== Proteins in extracellular vesicles from human fetal cardiac progenitor cells (1 to 219 of 877) ==

Cardiac progenitor cells were derived from human fetal heart and cultured. Their vesicles were collected from serum-free medium conditioned for 24 hours while the cells received only the DMSO vehicle, and were isolated by size exclusion chromatography. These vesicles promote endothelial cell migration and signalling, and are the active preparation in this study.

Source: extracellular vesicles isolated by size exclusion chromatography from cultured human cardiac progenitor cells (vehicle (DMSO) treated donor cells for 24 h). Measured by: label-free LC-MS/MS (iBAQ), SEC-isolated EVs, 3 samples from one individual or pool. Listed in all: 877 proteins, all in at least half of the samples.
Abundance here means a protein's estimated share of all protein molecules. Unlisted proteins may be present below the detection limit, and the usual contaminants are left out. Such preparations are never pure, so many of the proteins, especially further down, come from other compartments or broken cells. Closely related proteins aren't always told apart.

1. Serglycin (SRGN)	180000 ppm, usual location: cytoplasmic granule and cytolytic granule
2. Ubiquitin-ribosomal protein eL40 fusion protein (UBA52/RPS27A/UBB/…)	86000 ppm, usual location: cytoplasm and nucleus
3. Collagen alpha-1(I) chain (COL1A1)	50000 ppm, usual location: secreted and extracellular space
4. Monocarboxylate transporter 1 (SLC16A1)	38000 ppm, usual location: cell membrane and basolateral cell membrane
5. Galectin-3-binding protein (LGALS3BP)	32000 ppm, usual location: secreted and extracellular space
6. Histone H4 (H4C1)	26000 ppm, usual location: nucleus and chromosome
7. Syndecan-4 (SDC4)	24000 ppm, usual location: membrane and secreted
8. Actin, cytoplasmic 1 (ACTB)	19000 ppm, usual location: cytoplasm and cytoskeleton
9. Amyloid-beta precursor protein (APP)	17000 ppm, usual location: cell membrane and membrane
10. EGF-like repeat and discoidin I-like domain-containing protein 3 (EDIL3)	17000 ppm, usual location: secreted
11. Histone H2B type 1-L (H2BC13/H2BC14/H2BC15/…)	16000 ppm, usual location: nucleus and chromosome
12. Myristoylated alanine-rich C-kinase substrate (MARCKS)	16000 ppm, usual location: cell membrane and cytoplasm
13. Collagen alpha-2(I) chain (COL1A2)	15000 ppm, usual location: secreted and extracellular space
14. CD63 antigen (CD63)	13000 ppm, usual location: cell membrane and lysosome
15. Brain acid soluble protein 1 (BASP1)	12000 ppm, usual location: cell membrane and cell projection
16. Collagen alpha-3(VI) chain (COL6A3)	10000 ppm, usual location: secreted and extracellular space
17. Fibronectin (FN1)	10000 ppm, usual location: secreted and extracellular space
18. Prostaglandin F2 receptor negative regulator (PTGFRN)	8800 ppm, usual location: endoplasmic reticulum and Golgi
19. Laminin subunit gamma-1 (LAMC1)	8700 ppm, usual location: secreted and extracellular space
20. Tumor necrosis factor-inducible gene 6 protein (TNFAIP6)	8600 ppm, usual location: secreted
21. Annexin A2 (ANXA2/ANXA2P2)	8100 ppm, usual location: secreted and extracellular space
22. Pentraxin-related protein PTX3 (PTX3)	8100 ppm, usual location: secreted
23. Basigin (BSG)	7900 ppm, usual location: melanosome and cell membrane
24. Collagen alpha-1(VI) chain (COL6A1)	7600 ppm, usual location: secreted and extracellular space
25. 14-3-3 protein zeta/delta (YWHAZ)	7400 ppm, usual location: cytoplasm and melanosome
26. Ras-related protein Rap-1b (RAP1B/RAP1BL)	7400 ppm, usual location: cell membrane and cytoplasm
27. Heat shock cognate 71 kDa protein (HSPA8)	7200 ppm, usual location: cytoplasm and melanosome
28. Programmed cell death 6-interacting protein (PDCD6IP)	7200 ppm, usual location: cytoplasm and cytosol
29. Laminin subunit alpha-4 (LAMA4)	7200 ppm, usual location: secreted and extracellular space
30. CD81 antigen (CD81)	6900 ppm, usual location: cell membrane and basolateral cell membrane
31. Monocarboxylate transporter 4 (SLC16A3)	6500 ppm, usual location: cell membrane and basolateral cell membrane
32. Laminin subunit beta-1 (LAMB1)	5800 ppm, usual location: secreted and extracellular space
33. Transforming growth factor-beta-induced protein ig-h3 (TGFBI)	5800 ppm, usual location: secreted and extracellular space
34. Histone H1.5 (H1-5)	5700 ppm, usual location: nucleus and chromosome
35. Syntenin-1 (SDCBP)	5400 ppm, usual location: cell junction and focal adhesion
36. Large ribosomal subunit protein uL30 (RPL7)	5400 ppm, usual location: cytoplasm
37. Integrin beta-1 (ITGB1)	5200 ppm, usual location: cell membrane and cell projection
38. CD44 antigen (CD44)	5100 ppm, usual location: cell membrane and cell projection
39. Collagen alpha-2(VI) chain (COL6A2)	5000 ppm, usual location: secreted and extracellular space
40. Versican core protein (VCAN)	4500 ppm, usual location: secreted and extracellular space
41. Collagen alpha-1(III) chain (COL3A1)	4300 ppm, usual location: secreted and extracellular space
42. 14-3-3 protein theta (YWHAQ)	4100 ppm, usual location: cytoplasm
43. Leucine-rich repeat-containing protein 17 (LRRC17)	4000 ppm, usual location: secreted and extracellular space
44. Thrombospondin-1 (THBS1)	3900 ppm, usual location: secreted and cell surface
45. Nidogen-1 (NID1)	3900 ppm, usual location: secreted and extracellular space
46. Aminopeptidase N (ANPEP)	3800 ppm, usual location: cell membrane
47. Stomatin (STOM)	3700 ppm, usual location: cell membrane and cytoplasm
48. Histone H1.3 (H1-3/H1-4)	3700 ppm, usual location: nucleus and chromosome
49. Pappalysin-1 (PAPPA)	3700 ppm, usual location: secreted
50. Guanine nucleotide-binding protein G(i) subunit alpha-2 (GNAI2)	3700 ppm, usual location: cytoplasm and cytoskeleton
51. Hyaluronan and proteoglycan link protein 1 (HAPLN1)	3400 ppm, usual location: secreted and extracellular space
52. Integrin alpha-2 (ITGA2)	3300 ppm, usual location: membrane
53. Large ribosomal subunit protein eL29 (RPL29)	3300 ppm, usual location: cytoplasm
54. Ras-related protein Ral-A (RALA)	3000 ppm, usual location: cell membrane and cleavage furrow
55. Chloride intracellular channel protein 1 (CLIC1)	2900 ppm, usual location: nucleus and cytoplasm
56. Cationic amino acid transporter 2 (SLC7A2)	2800 ppm, usual location: cell membrane
57. Sodium/potassium-transporting ATPase subunit alpha-1 (ATP1A1)	2500 ppm, usual location: cell membrane and basolateral cell membrane
58. EMILIN-1 (EMILIN1)	2500 ppm, usual location: secreted and extracellular space
59. Heat shock protein HSP 90-beta (HSP90AB1)	2500 ppm, usual location: cytoplasm and melanosome
60. Agrin (AGRN)	2300 ppm, usual location: secreted and extracellular space
61. CD9 antigen (CD9)	2300 ppm, usual location: cell membrane and membrane
62. Cofilin-1 (CFL1)	2300 ppm, usual location: nucleus and cytoplasm
63. Large ribosomal subunit protein uL22 (RPL17)	2200 ppm, usual location: cytoplasm
64. Amino acid transporter heavy chain SLC3A2 (SLC3A2)	2200 ppm, usual location: apical cell membrane and cell membrane
65. Decorin (DCN)	2100 ppm, usual location: secreted and extracellular space
66. Phospholipid scramblase 3 (PLSCR3)	2000 ppm, usual location: mitochondrion and nucleus
67. Moesin (MSN)	2000 ppm, usual location: cell membrane and cytoplasm
68. Protein eva-1 homolog B (EVA1B)	1900 ppm, usual location: membrane
69. Neutral amino acid transporter B(0) (SLC1A5)	1800 ppm, usual location: cell membrane and melanosome
70. Large ribosomal subunit protein uL2 (RPL8)	1800 ppm, usual location: cytoplasm
71. MAM domain-containing protein 2 (MAMDC2)	1800 ppm, usual location: secreted and extracellular space
72. Elongation factor 1-alpha 1 (EEF1A1/EEF1A1P5/EEF1A2)	1800 ppm, usual location: cytoplasm and nucleus
73. Protein lifeguard 3 (TMBIM1)	1700 ppm, usual location: membrane and lysosome
74. Gap junction alpha-1 protein (GJA1)	1700 ppm, usual location: cell membrane and cell junction
75. Guanine nucleotide-binding protein G(I)/G(S)/G(T) subunit beta-1 (GNB1)	1700 ppm
76. 14-3-3 protein epsilon (YWHAE)	1600 ppm, usual location: nucleus and cytoplasm
77. Annexin A6 (ANXA6)	1600 ppm, usual location: cytoplasm and melanosome
78. Tubulin alpha-1B chain (TUBA1B)	1600 ppm, usual location: cytoplasm and cytoskeleton
79. Barrier-to-autointegration factor (BANF1)	1600 ppm, usual location: nucleus and chromosome
80. Small ribosomal subunit protein uS4 (RPS9)	1600 ppm, usual location: cytoplasm and nucleus
81. Peptidyl-prolyl cis-trans isomerase FKBP1A (FKBP1A)	1600 ppm, usual location: cytoplasm and cytosol
82. Protein S100-A11 (S100A11)	1600 ppm, usual location: cytoplasm and nucleus
83. Ras-related protein Rab-5C (RAB5C)	1500 ppm, usual location: cell membrane and early endosome membrane
84. Galectin-1 (LGALS1)	1500 ppm, usual location: secreted and extracellular space
85. Large ribosomal subunit protein eL8 (RPL7A)	1500 ppm, usual location: cytoplasm
86. Glyceraldehyde-3-phosphate dehydrogenase (GAPDH)	1400 ppm, usual location: cytoplasm and cytosol
87. Small ribosomal subunit protein eS8 (RPS8)	1400 ppm, usual location: cytoplasm and membrane
88. ADP-ribosylation factor 1 (ARF1/ARF3)	1400 ppm, usual location: Golgi and synapse
89. Tumor susceptibility gene 101 protein (TSG101)	1400 ppm, usual location: cytoplasm and early endosome membrane
90. Vimentin (VIM)	1300 ppm, usual location: cytoplasm and cytoskeleton
91. HLA class I histocompatibility antigen, A alpha chain (HLA-A)	1300 ppm, usual location: cell membrane and endoplasmic reticulum
92. Alpha-enolase (ENO1)	1200 ppm, usual location: cytoplasm and cell membrane
93. Annexin A1 (ANXA1)	1200 ppm, usual location: nucleus and cytoplasm
94. Ras-related C3 botulinum toxin substrate 1 (RAC1)	1200 ppm, usual location: cell membrane and melanosome
95. Periostin (POSTN)	1200 ppm, usual location: Golgi and secreted
96. Profilin-1 (PFN1)	1200 ppm, usual location: cytoplasm and cytoskeleton
97. Receptor-type tyrosine-protein phosphatase kappa (PTPRK)	1200 ppm, usual location: cell junction and adherens junction
98. Histone H2A.V (H2AZ2/H2AZ1)	1200 ppm, usual location: nucleus and chromosome
99. Rho GDP-dissociation inhibitor 1 (ARHGDIA)	1200 ppm, usual location: cytoplasm
100. Myosin-9 (MYH9)	1200 ppm, usual location: cytoplasm and cytoskeleton
101. Large ribosomal subunit protein uL29 (RPL35)	1200 ppm, usual location: cytoplasm
102. Tetraspanin-14 (TSPAN14)	1100 ppm, usual location: cell membrane
103. Large ribosomal subunit protein eL6 (RPL6)	1100 ppm, usual location: cytoplasm and cytosol
104. Synaptosomal-associated protein 23 (SNAP23)	1100 ppm, usual location: cell membrane and synapse
105. Integrin alpha-3 (ITGA3)	1100 ppm, usual location: cell membrane and cell projection
106. Nucleophosmin (NPM1)	1100 ppm, usual location: nucleus and nucleolus
107. Plasminogen activator inhibitor 1 (SERPINE1)	1100 ppm, usual location: secreted
108. Tetraspanin-9 (TSPAN9)	1100 ppm, usual location: membrane
109. 5'-nucleotidase (NT5E)	1100 ppm, usual location: cell membrane
110. GTP-binding nuclear protein Ran (RAN)	1100 ppm, usual location: nucleus and cytoplasm
111. Large ribosomal subunit protein P2 (RPLP2)	1000 ppm
112. Rho-related GTP-binding protein RhoC (RHOC/RHOA)	1000 ppm, usual location: cell membrane and cleavage furrow
113. Pyruvate kinase PKM (PKM)	1000 ppm, usual location: cytoplasm and nucleus
114. Heat shock 70 kDa protein 1B (HSPA1B/HSPA1A)	1000 ppm, usual location: cytoplasm and cytoskeleton
115. Solute carrier family 2, facilitated glucose transporter member 1 (SLC2A1)	1000 ppm, usual location: cell membrane and melanosome
116. CD99 antigen (CD99)	1000 ppm, usual location: membrane
117. Tubulin beta-4B chain (TUBB4B)	1000 ppm, usual location: cytoplasm and cytoskeleton
118. Peptidyl-prolyl cis-trans isomerase A (PPIA)	980 ppm, usual location: cytoplasm and secreted
119. EH domain-containing protein 4 (EHD4)	970 ppm, usual location: early endosome membrane and recycling endosome membrane
120. Lactadherin (MFGE8)	970 ppm, usual location: membrane and secreted
121. Ras-related protein Rab-6A (RAB6A/RAB6B)	950 ppm, usual location: Golgi and cytoplasmic vesicle
122. Small ribosomal subunit protein uS17 (RPS11)	910 ppm, usual location: cytoplasm and nucleus
123. Large ribosomal subunit protein eL18 (RPL18)	910 ppm, usual location: cytoplasm and cytosol
124. IST1 homolog (IST1)	890 ppm, usual location: cytoplasmic vesicle and cytoplasm
125. Choline transporter-like protein 1 (SLC44A1)	890 ppm, usual location: cell membrane and mitochondrion
126. Myelin protein zero-like protein 1 (MPZL1)	860 ppm, usual location: membrane
127. Golgi-associated plant pathogenesis-related protein 1 (GLIPR2)	860 ppm, usual location: Golgi
128. Rho GDP-dissociation inhibitor 2 (ARHGDIB)	850 ppm, usual location: cytoplasm and cytosol
129. Sodium/potassium-transporting ATPase subunit beta-1 (ATP1B1)	810 ppm, usual location: cell membrane and apical cell membrane
130. Protein tweety homolog 3 (TTYH3)	790 ppm, usual location: cell membrane
131. Ras-related protein R-Ras (RRAS)	780 ppm, usual location: cell membrane
132. Calpain small subunit 1 (CAPNS1)	780 ppm, usual location: cytoplasm and cell membrane
133. T-complex protein 1 subunit theta (CCT8)	770 ppm, usual location: cytoplasm and cytoskeleton
134. Disintegrin and metalloproteinase domain-containing protein 10 (ADAM10)	750 ppm, usual location: cell membrane and Golgi
135. Nucleoside diphosphate kinase B (NME2/NME2P1)	750 ppm, usual location: cytoplasm and cell projection
136. Lysosome-associated membrane glycoprotein 1 (LAMP1)	740 ppm, usual location: lysosome and endosome membrane
137. Ras-related protein Rab-1B (RAB1B/RAB1C)	730 ppm, usual location: cytoplasm and membrane
138. Protein S100-A13 (S100A13)	730 ppm, usual location: cytoplasm and secreted
139. Myosin light polypeptide 6 (MYL6)	720 ppm
140. Large ribosomal subunit protein uL13 (RPL13A/RPL13AP3)	720 ppm, usual location: cytoplasm
141. Metal cation symporter ZIP14 (SLC39A14)	710 ppm, usual location: cell membrane and apical cell membrane
142. Small ribosomal subunit protein eS26 (RPS26/RPS26P11)	710 ppm, usual location: cytoplasm and cytosol
143. Guanine nucleotide-binding protein G(i) subunit alpha-3 (GNAI3)	690 ppm, usual location: cytoplasm and cell membrane
144. ADP-ribosylation factor 4 (ARF4)	690 ppm, usual location: Golgi and membrane
145. Collagen alpha-1(V) chain (COL5A1)	680 ppm, usual location: secreted and extracellular space
146. Caveolin-1 (CAV1)	670 ppm, usual location: Golgi and cell membrane
147. Myosin regulatory light chain 12A (MYL12A/MYL12B)	650 ppm
148. Actin, alpha skeletal muscle (ACTA1/ACTC1/ACTA2/…)	640 ppm, usual location: cytoplasm and cytoskeleton
149. Small ribosomal subunit protein eS4, X isoform (RPS4X)	620 ppm, usual location: cytoplasm and nucleus
150. Adenosylhomocysteinase (AHCY)	620 ppm, usual location: cytoplasm and melanosome
151. Rho-related GTP-binding protein RhoG (RHOG)	620 ppm, usual location: cell membrane
152. Large ribosomal subunit protein eL34 (RPL34)	620 ppm, usual location: cytoplasm and cytosol
153. Large neutral amino acids transporter small subunit 1 (SLC7A5)	610 ppm, usual location: apical cell membrane and cell membrane
154. F-actin-capping protein subunit alpha-1 (CAPZA1)	610 ppm, usual location: cytoplasm and cytoskeleton
155. Ras-related protein Rab-7a (RAB7A)	600 ppm, usual location: cytoplasmic vesicle and phagosome membrane
156. Matrix metalloproteinase-14 (MMP14)	600 ppm, usual location: cell membrane and melanosome
157. Procollagen-lysine,2-oxoglutarate 5-dioxygenase 1 (PLOD1)	590 ppm, usual location: rough endoplasmic reticulum membrane
158. Small ribosomal subunit protein uS9 (RPS16)	580 ppm, usual location: cytoplasm and nucleus
159. Small ribosomal subunit protein uS10 (RPS20)	580 ppm, usual location: cytoplasm
160. Annexin A11 (ANXA11)	580 ppm, usual location: cytoplasm and melanosome
161. Ras-related protein Rap-2b (RAP2B)	580 ppm, usual location: recycling endosome membrane
162. Collagen alpha-1(XII) chain (COL12A1)	580 ppm, usual location: secreted and extracellular space
163. Cell surface glycoprotein MUC18 (MCAM)	580 ppm, usual location: membrane
164. Large ribosomal subunit protein eL33 (RPL35A)	570 ppm, usual location: cytoplasm
165. Small ribosomal subunit protein uS3 (RPS3)	560 ppm, usual location: cytoplasm and nucleus
166. Small ribosomal subunit protein eS25 (RPS25)	560 ppm, usual location: cytoplasm
167. Large ribosomal subunit protein eL36 (RPL36)	560 ppm, usual location: cytoplasm and cytosol
168. Charged multivesicular body protein 2a (CHMP2A)	560 ppm, usual location: late endosome membrane and nucleus
169. Ras-related protein Rab-13 (RAB13)	550 ppm, usual location: cell membrane and cytoplasmic vesicle membrane
170. Guanine nucleotide-binding protein G(s) subunit alpha isoforms XLas (GNAS)	540 ppm, usual location: cell membrane and apical cell membrane
171. Ras-related protein Rab-11B (RAB11B/RAB11A)	540 ppm, usual location: recycling endosome membrane and cytoplasmic vesicle
172. Small ribosomal subunit protein eS6 (RPS6)	530 ppm, usual location: cytoplasm and nucleus
173. Small ribosomal subunit protein uS13 (RPS18)	530 ppm, usual location: cytoplasm
174. T-complex protein 1 subunit alpha (TCP1)	530 ppm, usual location: cytoplasm and cytosol
175. GTPase NRas (NRAS)	530 ppm, usual location: cell membrane and Golgi
176. Serine protease HTRA1 (HTRA1)	530 ppm, usual location: cell membrane and secreted
177. Amyloid beta precursor like protein 2 (APLP2)	530 ppm, usual location: cell membrane and nucleus
178. Sodium/potassium-transporting ATPase subunit beta-3 (ATP1B3)	530 ppm, usual location: apical cell membrane and basolateral cell membrane
179. Fructose-bisphosphate aldolase A (ALDOA)	520 ppm, usual location: cytoplasm and myofibril
180. Annexin A5 (ANXA5)	520 ppm
181. Integrin alpha-5 (ITGA5)	510 ppm, usual location: cell membrane and cell junction
182. Large ribosomal subunit protein uL4 (RPL4)	510 ppm, usual location: cytoplasm
183. Stanniocalcin-1 (STC1)	510 ppm, usual location: secreted
184. Calmodulin-3 (CALM3/CALM2/CALM1)	510 ppm, usual location: cytoplasm and cytoskeleton
185. Basement membrane-specific heparan sulfate proteoglycan core protein (HSPG2)	510 ppm, usual location: secreted and extracellular space
186. Large ribosomal subunit protein eL15 (RPL15)	510 ppm, usual location: cytoplasm
187. Large ribosomal subunit protein uL15 (RPL27A)	500 ppm, usual location: cytoplasm
188. Peroxiredoxin-1 (PRDX1)	500 ppm, usual location: cytoplasm and melanosome
189. Procollagen-lysine,2-oxoglutarate 5-dioxygenase 2 (PLOD2)	490 ppm, usual location: rough endoplasmic reticulum membrane
190. Large ribosomal subunit protein uL18 (RPL5)	490 ppm, usual location: cytoplasm and nucleus
191. Large ribosomal subunit protein eL27 (RPL27)	490 ppm, usual location: cytoplasm and cytosol
192. 14-3-3 protein gamma (YWHAG)	490 ppm, usual location: cytoplasm and cytosol
193. Small ribosomal subunit protein uS11 (RPS14)	490 ppm, usual location: cytoplasm and nucleus
194. Endothelial lipase (LIPG)	480 ppm, usual location: secreted
195. Sodium-coupled neutral amino acid symporter 2 (SLC38A2)	470 ppm, usual location: cell membrane
196. Integrin beta-6 (ITGB6)	470 ppm, usual location: cell membrane and cell junction
197. Ephrin type-A receptor 2 (EPHA2)	470 ppm, usual location: cell membrane and cell projection
198. Neuropilin-1 (NRP1)	470 ppm, usual location: secreted and mitochondrion
199. L-lactate dehydrogenase A chain (LDHA)	460 ppm, usual location: cytoplasm
200. Raftlin (RFTN1)	450 ppm, usual location: cell membrane and cytoplasm
201. Collagen alpha-2(IV) chain (COL4A2)	440 ppm, usual location: secreted and extracellular space
202. Junctional adhesion molecule C (JAM3)	440 ppm, usual location: cell membrane and cell junction
203. Biglycan (BGN)	440 ppm, usual location: secreted and extracellular space
204. Vesicle-associated membrane protein 3 (VAMP3/VAMP2)	430 ppm, usual location: early endosome membrane and recycling endosome membrane
205. Catenin alpha-1 (CTNNA1)	420 ppm, usual location: cytoplasm and cytoskeleton
206. Eukaryotic initiation factor 4A-I (EIF4A1)	420 ppm, usual location: cytoplasm and perinuclear region
207. Integrin alpha-V (ITGAV)	420 ppm, usual location: cell membrane and cell junction
208. Arrestin domain-containing protein 1 (ARRDC1)	420 ppm, usual location: cell membrane
209. T-complex protein 1 subunit eta (CCT7)	420 ppm, usual location: cytoplasm
210. Phosphoglycerate kinase 1 (PGK1)	420 ppm, usual location: cytoplasm and cytosol
211. 14-3-3 protein beta/alpha (YWHAB)	420 ppm, usual location: cytoplasm and melanosome
212. CD82 antigen (CD82)	410 ppm, usual location: cell membrane and cytoplasmic vesicle
213. T-complex protein 1 subunit beta (CCT2)	410 ppm, usual location: cytoplasm
214. Y-box-binding protein 1 (YBX1)	410 ppm, usual location: cytoplasm and nucleus
215. Zinc transporter ZIP10 (SLC39A10)	410 ppm, usual location: cell membrane and apical cell membrane
216. Nidogen-2 (NID2)	410 ppm, usual location: secreted and extracellular space
217. Large ribosomal subunit protein eL13 (RPL13)	400 ppm, usual location: cytoplasm
218. Transmembrane protein 106B (TMEM106B)	400 ppm, usual location: late endosome membrane and lysosome
219. Heat shock protein HSP 90-alpha (HSP90AA1)	390 ppm, usual location: nucleus and cytoplasm

The classic vesicle markers CD63, CD81, syntenin-1 and PDCD6IP (ALIX) sit alongside abundant matrix proteins: type I and VI collagens, laminins, fibronectin and versican. Serglycin is the most abundant protein. Size exclusion preparations also carry secreted and matrix proteins, so not every protein here is inside or on the vesicles. The three replicates are repeat cultures of cells from a single donor.